PPP1R7 (Protein phosphatase 1 regulatory subunit 7) in Bos taurus

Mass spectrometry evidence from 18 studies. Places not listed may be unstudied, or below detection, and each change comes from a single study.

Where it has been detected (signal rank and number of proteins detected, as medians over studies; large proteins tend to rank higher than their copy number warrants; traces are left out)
* submandibular gland | #430 of 3100 (1 study)
* arcuate nucleus | #730 of 4300 (1 study)
* kidney | #960 of 5200 (1 study)
* rumen wall | #320 of 560 (1 study)
* vitreous humor | #560 of 1200 (1 study)
* cerebral cortex | #710 of 1200 (1 study)
* anterior pituitary | #1300 of 3800 (1 study)
* rumen epithelium | #1200 of 3000 (1 study)
* sperm | #1000 of 2100 (2 studies)
* testis | #1500 of 4400 (1 study)
* soft palate epithelial cells (Bos taurus with Foot-and-mouth disease virus) | #1300 of 2400 (1 study)
* myoblasts | #1900 of 4800 (1 study)
* cumulus cells | #1300 of 2100 (1 study)
* MDBK cells | #1700 of 3100 (1 study)
* MDBK cells (Bos taurus with Caprine alphaherpesvirus 1) | #1700 of 3100 (1 study)
* granulosa cells | #2100 of 4100 (1 study)

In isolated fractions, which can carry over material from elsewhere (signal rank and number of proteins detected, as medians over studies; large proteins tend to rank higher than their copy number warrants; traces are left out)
* vitreous humor, extracellular vesicles | #230 of 970 (1 study)
* oviduct, decellularized extracellular matrix | #640 of 2500 (1 study)
* endometrium, decellularized extracellular matrix | #580 of 1900 (1 study)

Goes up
* pregnancy month >7 vs month 1-2 — corpus luteum of German Fleckvieh dairy cows — 1.5× (n=8)